**map2k2a Dual specificity mitogen-activated protein kinase kinase 2 in Danio rerio**

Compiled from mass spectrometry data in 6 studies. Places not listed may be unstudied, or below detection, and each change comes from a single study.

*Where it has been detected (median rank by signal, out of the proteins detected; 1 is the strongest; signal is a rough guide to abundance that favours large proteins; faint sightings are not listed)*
embryo — #620 of 3800 (1 study)
larval trunk — #1700 of 5700 (1 study)
sperm — #1700 of 4700 (1 study)
atrium — #2600 of 5300 (1 study)
eye — #1900 of 2700 (1 study)
ventricle — #2600 of 5000 (1 study)
PAC2 cells — #4100 of 6400 (1 study)

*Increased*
day 28 (late stationary phase) vs day 4 (early exponential phase) — zebrafish PAC2 embryonic cell line cultured cells — 1.6x (n=3)